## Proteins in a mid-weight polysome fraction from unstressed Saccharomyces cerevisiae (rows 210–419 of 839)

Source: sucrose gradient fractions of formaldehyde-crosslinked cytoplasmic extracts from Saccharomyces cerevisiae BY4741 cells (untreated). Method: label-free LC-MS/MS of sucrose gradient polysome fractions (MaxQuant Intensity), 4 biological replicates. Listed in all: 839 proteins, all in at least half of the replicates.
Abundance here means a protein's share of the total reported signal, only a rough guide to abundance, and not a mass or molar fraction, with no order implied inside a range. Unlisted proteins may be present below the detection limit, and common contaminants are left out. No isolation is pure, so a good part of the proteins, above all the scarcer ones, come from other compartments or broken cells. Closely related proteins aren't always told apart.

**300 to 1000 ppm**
ERG13 [P54839]; HYP2 [P23301]: known location: cytoplasm; PDA1 [P16387]: known location: mitochondrion; TRR1 [P29509]: known location: cytoplasm and mitochondrion.

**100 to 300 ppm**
AAT2 [P23542]: known location: cytoplasm and peroxisome; ABP1 [P15891]: known location: cytoplasm and cytoskeleton; ACO1 [P19414]: known location: mitochondrion and cytoplasm; ADE1 [P27616]; ADE12 [P80210]: known location: cytoplasm; ADE13 [Q05911]; ADE17 [P38009]: known location: cytoplasm and cytosol; ADE57 [P07244]: known location: cytoplasm; ADE6 [P38972]: known location: cytoplasm; ADH6 [Q04894]: known location: cytoplasm and nucleus; ADK1 [P07170]: known location: cytoplasm and cytosol; APE2 [P32454]: known location: periplasm and cytoplasm; APT1 [P49435]: known location: cytoplasm and nucleus; ARA1 [P38115]: known location: cytoplasm; ARD1 [P07347]: known location: cytoplasm; ARF1 [P11076]: known location: Golgi; ARO1 [P08566]: known location: cytoplasm; ARO2 [P28777]; ARO4 [P32449]; ARX1 [Q03862]: known location: cytoplasm and nucleus; ASN2 [P49090]; BAT1 [P38891]: known location: mitochondrion.
BMH2 [P34730]: known location: cytoplasm and nucleus; CCT2 [P39076]: known location: cytoplasm; CCT3 [P39077]: known location: cytoplasm; CCT4 [P39078]: known location: cytoplasm; CCT7 [P42943]: known location: cytoplasm; CDC39 [P25655]: known location: cytoplasm and nucleus; CDC48 [P25694]: known location: microsome and endoplasmic reticulum; CHC1 [P22137]: known location: cytoplasmic vesicle membrane and membrane; COP1 [P53622]: known location: cytoplasm and Golgi; CPA2 [P03965]: known location: cytoplasm; CSI2 [Q08054]; DAK1 [P54838]; DHH1 [P39517]: known location: cytoplasm and p-body; DLD3 [P39976]: known location: cytoplasm; DOM34 [P33309]: known location: cytoplasm; DUG1 [P43616]: known location: cytoplasm and mitochondrion; EGD1 [Q02642]: known location: cytoplasm and nucleus; ERG20 [P08524]; FRS1 [P15624]: known location: cytoplasm; FRS2 [P15625]: known location: cytoplasm; FUR1 [P18562]; GDH2 [P33327].
GFD2 [P25370]; GLK1 [P17709]; GLN4 [P13188]; GLT1 [Q12680]; GLY1 [P37303]; GPP1 [P41277]: known location: cytoplasm and nucleus; GSP1 [P32835]: known location: nucleus; GUK1 [P15454]; GVP36 [P40531]: known location: Golgi; HAS1 [Q03532]: known location: nucleus and nucleolus; HEK2 [P38199]: known location: cytoplasm and p-body; HIS4 [P00815]; HOM2 [P13663]: known location: cytoplasm and cytosol; HRI1 [Q05905]: known location: cytoplasm and nucleus; HTB2/HTB1 [P02294]: known location: nucleus and chromosome; HTS1 [P07263]: known location: cytoplasm and mitochondrion; IDH2 [P28241]: known location: mitochondrion; IDI1 [P15496]: known location: cytoplasm; IDP1 [P21954]: known location: mitochondrion; ILV2 [P07342]: known location: mitochondrion; IMD2 [P38697]: known location: cytoplasm; KAR2 [P16474]: known location: endoplasmic reticulum.
KRE33 [P53914]: known location: nucleus and nucleolus; LAT1 [P12695]: known location: mitochondrion; LIA1 [P47120]: known location: cytoplasm and nucleus; MAP1 [Q01662]: known location: cytoplasm; MAP2 [P38174]: known location: cytoplasm; MES1 [P00958]: known location: cytoplasm; MVD1 [P32377]; NMD3 [P38861]: known location: cytoplasm and nucleus; NOG1 [Q02892]: known location: nucleus and nucleolus; NPL3 [Q01560]: known location: cytoplasm and nucleus; PDI1 [P17967]: known location: endoplasmic reticulum; PFY1 [P07274]: known location: cytoplasm and cytoskeleton; PMI40 [P29952]: known location: cytoplasm; PRE2 [P30656]: known location: cytoplasm and nucleus; PRE6 [P40303]: known location: cytoplasm and nucleus; PUB1 [P32588]: known location: cytoplasm and nucleus; RIB4 [P50861]: known location: mitochondrion; RNA1 [P11745]: known location: cytoplasm; RNR2 [P09938]: known location: nucleus; RNR4 [P49723]: known location: nucleus; RPA135 [P22138]: known location: nucleus and nucleolus; RPA190 [P10964]: known location: nucleus and nucleolus.
RPL14A [P36105]: known location: cytoplasm; RPL22B [P56628]: known location: cytoplasm; RPL26A [P05743]: known location: cytoplasm; RPL37A [P49166]: known location: cytoplasm; RPL42B/RPL42A [P0CX28]: known location: cytoplasm; RPL7B [Q12213]: known location: cytoplasm; RPN1 [P38764]; RPO21 [P04050]: known location: nucleus; RPS21A [P0C0V8]: known location: cytoplasm; RPS29B [P41058]: known location: cytoplasm; RPT1 [P33299]: known location: cytoplasm and nucleus; RTN1 [Q04947]: known location: endoplasmic reticulum; RVB1 [Q03940]: known location: nucleus; SAC6 [P32599]; SAM1 [P10659]; SAM2 [P19358]; SCL1 [P21243]: known location: cytoplasm and nucleus; SEC14 [P24280]: known location: Golgi and cytoplasm; SEC21 [P32074]: known location: cytoplasm and Golgi; SEC27 [P41811]: known location: cytoplasm and Golgi; SER1 [P33330]; SMT3 [Q12306].
SPE3 [Q12074]; STI1 [P15705]: known location: cytoplasm; SUB2 [Q07478]: known location: nucleus; SUI2 [P20459]: known location: cytoplasm and cytosol; SUP35 [P05453]: known location: cytoplasm; TCP1 [P12612]: known location: cytoplasm; TDH1 [P00360]: known location: cytoplasm; TDH2 [P00358]: known location: cytoplasm; THR1 [P17423]; TIF3 [P34167]; TMA46 [Q12000]: known location: cytoplasm; TPS2 [P31688]: known location: cytoplasm; TRP5 [P00931]; TRX2 [P22803]: known location: cytoplasm and Golgi; TSL1 [P38427]: known location: cytoplasm; TUB2 [P02557]: known location: cytoplasm and cytoskeleton; UBA1 [P22515]: known location: cytoplasm and nucleus; UBP3 [Q01477]; URA1 [P28272]: known location: cytoplasm; URA5 [P13298]; VMA5 [P31412]: known location: vacuole; VPH1 [P32563]: known location: vacuole.
WTM1 [Q12363]: known location: cytoplasm and nucleus; YDJ1 [P25491]: known location: cytoplasm and perinuclear region; YDL124W [Q07551]: known location: cytoplasm and nucleus; YEL025C [P39991]: known location: membrane; YHB1 [P39676]: known location: cytoplasm; YLR179C [Q06252]; YMR099C [Q03161]; YMR178W [Q03219]; YMR226C [Q05016]: known location: cytoplasm and nucleus; YNL134C [P53912]; YPL225W [Q08971]: known location: cytoplasm; YPT1 [P01123]: known location: endoplasmic reticulum and Golgi; YPT31/YPT32 [P38555]: known location: Golgi.

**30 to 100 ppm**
ACS2 [P52910]: known location: cytoplasm and nucleus; ADE2 [P21264]; ALD4 [P46367]: known location: mitochondrion; ARG1 [P22768]: known location: cytoplasm; ASP1 [P38986]: known location: cytoplasm; CIT1 [P00890]: known location: mitochondrion; DBP5 [P20449]: known location: cytoplasm and nucleus; DPM1 [P14020]: known location: endoplasmic reticulum; DYS1 [P38791]; ERG6 [P25087]: known location: microsome and mitochondrion.
FRD1 [P32614]: known location: cytoplasm; GCN20 [P43535]; GDI1 [P39958]: known location: cytoplasm; GFA1 [P14742]; GPD1 [Q00055]: known location: cytoplasm and peroxisome; HSP104 [P31539]: known location: cytoplasm and nucleus; ILV1 [P00927]: known location: mitochondrion; ILV3 [P39522]: known location: mitochondrion; KGD2 [P19262]: known location: mitochondrion; KTR1 [P27810]: known location: Golgi.
LEU1 [P07264]; LPD1 [P09624]: known location: mitochondrion; LSM12 [P38828]: known location: cytoplasm and nucleus; MAE1 [P36013]: known location: mitochondrion; MRT4 [P33201]: known location: nucleus and nucleolus; NCL1 [P38205]: known location: nucleus and nucleolus; NOT3 [P06102]: known location: cytoplasm and nucleus; NPT1 [P39683]: known location: cytoplasm and nucleus; NTF2 [P33331]: known location: cytoplasm; NUG1 [P40010]: known location: nucleus.
OYE2 [Q03558]: known location: cytoplasm and nucleus; PAA1 [Q12447]: known location: cytoplasm; PBP1 [P53297]: known location: cytoplasm and nucleus; PBP2 [P38151]: known location: nucleus; PEP4 [P07267]: known location: vacuole; PHO88 [P38264]: known location: endoplasmic reticulum and mitochondrion; PIL1 [P53252]: known location: lipid droplet; POL30 [P15873]: known location: nucleus; POR1 [P04840]: known location: mitochondrion; PRE5 [P40302]: known location: cytoplasm and nucleus.
PRE8 [P23639]: known location: cytoplasm and nucleus; PRE9 [P23638]: known location: cytoplasm and nucleus; RPC40 [P07703]: known location: nucleus and nucleolus; RPL36B [O14455]: known location: cytoplasm; RPN2 [P32565]; RPN3 [P40016]; RPN6 [Q12377]; RPT2 [P40327]: known location: cytoplasm and nucleus; RRB1 [Q04225]: known location: nucleus; RVB2 [Q12464]: known location: nucleus and nucleoplasm.
SAM4 [Q08985]: known location: cytoplasm and nucleus; SBA1 [P28707]; SEC26 [P41810]: known location: cytoplasm and Golgi; SIS1 [P25294]: known location: cytoplasm and nucleus; SKI3 [P17883]: known location: cytoplasm and nucleus; SOL3 [P38858]: known location: cytoplasm and nucleus; TPS1 [Q00764]: known location: cytoplasm; VMA6 [P32366]: known location: vacuole; YNK1 [P36010]: known location: cytoplasm and mitochondrion; YPR1 [Q12458]: known location: cytoplasm.
ZWF1 [P11412].